Phosphoinositide phosphatase SAC1 (PF3D7_1354200) in Plasmodium falciparum

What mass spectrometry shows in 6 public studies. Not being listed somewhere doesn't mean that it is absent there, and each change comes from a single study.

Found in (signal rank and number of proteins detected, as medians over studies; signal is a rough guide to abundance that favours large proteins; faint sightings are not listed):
• gametocytes [no. 800 of 4300 (1 study)]
• stage V gametocytes [no. 770 of 2300 (1 study)]
• cultured cells [no. 1000 of 3800 (2 studies, 940 to 1100)]
• asexual blood stage (Plasmodium falciparum with Homo sapiens) [no. 3100 of 5900 (1 study)]

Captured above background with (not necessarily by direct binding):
• rapalog-induced miniTurbo recruitment to PfVAP vs no rapalog [streptavidin pull-downs from Plasmodium falciparum 3D7 blood-stage parasites expressing 2xFKBP-PfVAP and FRB-miniTurbo]: 2.6-fold (n=3)
• PhIL1-BirA-GFP with biotin vs wild-type 3D7 with biotin [streptavidin pull-downs from Plasmodium falciparum PfPhIL1-BirA-GFP blood-stage parasites vs streptavidin pull-downs from Plasmodium falciparum 3D7 blood-stage parasites]: 10-fold (n=2)
• PhIL1-BirA-GFP with biotin vs wild-type 3D7 with biotin [streptavidin pull-downs from Plasmodium falciparum PfPhIL1-BirA-GFP blood-stage parasites, biotinylated peptide eluate vs streptavidin pull-downs from Plasmodium falciparum 3D7 blood-stage parasites, biotinylated peptide eluate]: 6.3-fold (n=2)